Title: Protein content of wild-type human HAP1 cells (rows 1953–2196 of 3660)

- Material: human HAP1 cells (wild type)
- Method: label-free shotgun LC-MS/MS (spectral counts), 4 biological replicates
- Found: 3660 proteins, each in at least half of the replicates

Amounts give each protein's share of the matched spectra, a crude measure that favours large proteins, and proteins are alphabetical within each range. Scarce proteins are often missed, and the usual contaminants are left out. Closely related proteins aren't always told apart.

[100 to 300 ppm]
ACADS [P16219]; ADD2 [P35612]; AK3 [Q9UIJ7]; ARID3B [Q8IVW6]; ARPC4 [P59998]; ATPAF1 [Q5TC12]; BRCC3 [P46736]; BRD2 [P25440]; CCDC86 [Q9H6F5]; CDC42BPB [Q9Y5S2]; CDCA8 [Q53HL2]; CDH2 [P19022]; CDK4 [P11802]; CHAMP1 [Q96JM3]; CUTA [O60888]; DEGS1 [O15121]; DHRS7 [Q9Y394]; EXOSC9 [Q06265]; FDXR [P22570]; FKBP2 [P26885]; FN3K [Q9H479]; GALK1 [P51570]; GCSH [P23434]; GM2A [P17900]; GMPPB [Q9Y5P6]; GUF1 [Q8N442].
HEATR5B [Q9P2D3]; HGS [O14964]; IMP3 [Q9NV31]; INF2 [Q27J81]; IRF2BP1 [Q8IU81]; KDM4E/KDM4D/KDM4C [B2RXH2]; KLC1 [Q07866]; KRI1 [Q8N9T8]; L2HGDH [Q9H9P8]; LAMP1 [P11279]; LAMTOR2 [Q9Y2Q5]; LARP7 [Q4G0J3]; LRBA [P50851]; LSM12 [Q3MHD2]; MAD2L2 [Q9UI95]; MAGED1 [Q9Y5V3]; MAVS [Q7Z434]; MBOAT7 [Q96N66]; MEPCE [Q7L2J0]; MRPL15 [Q9P015]; MRPL27 [Q9P0M9]; MRPL32 [Q9BYC8]; MRPS26 [Q9BYN8]; MSI1 [O43347]; MTCH1 [Q9NZJ7]; MYCBP [Q99417].
NANS [Q9NR45]; NCKAP1 [Q9Y2A7]; NUDCD1 [Q96RS6]; OGFR [Q9NZT2]; ORC2 [Q13416]; ORC3 [Q9UBD5]; PACSIN3 [Q9UKS6]; PDAP1 [Q13442]; PDHX [O00330]; PITHD1 [Q9GZP4]; PLOD3 [O60568]; POLD2 [P49005]; POLR3A [O14802]; PPIL2 [Q13356]; PPP1R14B [Q96C90]; PPP6C [O00743]; PSMD10 [O75832]; PTK7 [Q13308]; RAC3/RAC1 [P60763]; RBBP6 [Q7Z6E9]; RINT1 [Q6NUQ1]; RPL36A/RPL36AL [P83881]; RPS20 [P60866]; RRM2 [P31350]; SEC61B [P60468]; SIRT1 [Q96EB6].
SLC25A30 [Q5SVS4]; SLC25A32 [Q9H2D1]; SLC39A10 [Q9ULF5]; SNX6 [Q9UNH7]; SOD2 [P04179]; STRIP1 [Q5VSL9]; TMEM214 [Q6NUQ4]; TOX3/TOX4/TOX2 [O15405]; TWF1 [Q12792]; TXNL4A [P83876]; ZC3H18 [Q86VM9]; ZMYM2 [Q9UBW7].

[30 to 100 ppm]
AAGAB [Q6PD74]; ABCF2 [Q9UG63]; ACSL1/ACSL5 [P33121]; ADRM1 [Q16186]; AGK [Q53H12]; ALCAM [Q13740]; ALDH5A1 [P51649]; ALG8 [Q9BVK2]; ANAPC1 [Q9H1A4]; ARFIP1 [P53367]; ARHGAP17 [Q68EM7]; ARHGEF1 [Q92888]; ARPC5 [O15511]; ATL2 [Q8NHH9]; ATP2B4 [P23634]; ATP6V0D1 [P61421]; BCAT2 [O15382].
BIRC5 [O15392]; BOLA2 [Q9H3K6]; BRD4 [O60885]; CA2 [P00918]; CARS2 [Q9HA77]; CBR1 [P16152]; CCDC124 [Q96CT7]; CDC20 [Q12834]; CDYL/CDY2A/CDY1 [Q9Y232]; CFAP20 [Q9Y6A4]; CHID1 [Q9BWS9]; CMBL [Q96DG6]; CMTR1 [Q8N1G2]; COPS6 [Q7L5N1]; COX17 [Q14061]; CRK [P46108]; DENR [O43583].
DESI2 [Q9BSY9]; DNAJB1 [P25685]; DPP7 [Q9UHL4]; DPPA4 [Q7L190]; DPY30 [Q9C005]; DTYMK [P23919]; DYSF/MYOF [O75923]; EIF2B1 [Q14232]; ENO2 [P09104]; EXOC5 [O00471]; FAF1 [Q9UNN5]; FAM162A [Q96A26]; FBXO22 [Q8NEZ5]; FECH [P22830]; FKBP5 [Q13451]; FOLH1/FOLH1B [Q04609]; GFM2 [Q969S9].
GNPDA1/GNPDA2 [P46926]; GOLGA2 [Q08379]; GOLIM4 [O00461]; GOLM1 [Q8NBJ4]; GOPC [Q9HD26]; GPHN [Q9NQX3]; GTPBP3 [Q969Y2]; HRAS [P01112]; HSPA14 [Q0VDF9]; KDM2A [Q9Y2K7]; KLC2 [Q9H0B6]; LSM7 [Q9UK45]; LYPLA1 [O75608]; MACROD1 [Q9BQ69]; MAN2B1 [O00754]; ME1 [P48163]; MICOS13 [Q5XKP0].
MORF4L1 [Q9UBU8]; MPHOSPH6 [Q99547]; MRPL11 [Q9Y3B7]; MRPL18 [Q9H0U6]; MRPL23 [Q16540]; MRPL54 [Q6P161]; MRPS17 [Q9Y2R5]; MRPS6 [P82932]; MRRF [Q96E11]; MT-ND2 [P03891]; MTA3 [Q9BTC8]; MYDGF [Q969H8]; NAPRT [Q6XQN6]; NBAS [A2RRP1]; NCOA5 [Q9HCD5]; NDUFAF3 [Q9BU61]; NDUFB10 [O96000].
NDUFS5 [O43920]; NELFE [P18615]; NENF [Q9UMX5]; NFS1 [Q9Y697]; NIT1 [Q86X76]; NOL7 [Q9UMY1]; NOP16 [Q9Y3C1]; NOTCH2NLB/NOTCH2NLC/NOTCH2/… [P0DPK3]; NTMT1 [Q9BV86]; NUDT9 [Q9BW91]; ORC5 [O43913]; OSBP [P22059]; P4HA1 [P13674]; PAPSS1 [O43252]; PAXBP1 [Q9Y5B6]; PDK3 [Q15120]; PDLIM5 [Q96HC4].
PFDN6 [O15212]; PGP [A6NDG6]; PM20D2 [Q8IYS1]; PPP2R5E [Q16537]; PRCC [Q92733]; PSMG1 [O95456]; PTPA [Q15257]; QPRT [Q15274]; RAB1A [P62820]; RAB6A [P20340]; RARS2 [Q5T160]; RBM15 [Q96T37]; RBM27 [Q9P2N5]; RNF2 [Q99496]; RNF40 [O75150]; ROCK2 [O75116]; RPL22L1 [Q6P5R6].
RPL29 [P47914]; RPP30 [P78346]; RPUSD3 [Q6P087]; RSRC2 [Q7L4I2]; S100A11 [P31949]; SCARB1 [Q8WTV0]; SCYL1 [Q96KG9]; SDHC [Q99643]; SF3B6 [Q9Y3B4]; SHPK [Q9UHJ6]; SMARCD1 [Q96GM5]; SNAP23 [O00161]; SRI [P30626]; SUN1 [O94901]; TAF8 [Q7Z7C8]; TASOR2 [Q5VWN6]; TERF2IP [Q9NYB0].
TFCP2 [Q12800]; TIMM8A [O60220]; TIPRL [O75663]; TMA16 [Q96EY4]; TMEM70 [Q9BUB7]; TMF1 [P82094]; TRIP6 [Q15654]; TSNAX [Q99598]; TTC1 [Q99614]; TTC27 [Q6P3X3]; UBE3A [Q05086]; UBXN4 [Q92575]; UQCRH [P07919]; VAMP2 [P63027]; YTHDF2 [Q9Y5A9]; YTHDF3 [Q7Z739]; ZMYM4 [Q5VZL5].
ZYX [Q15942].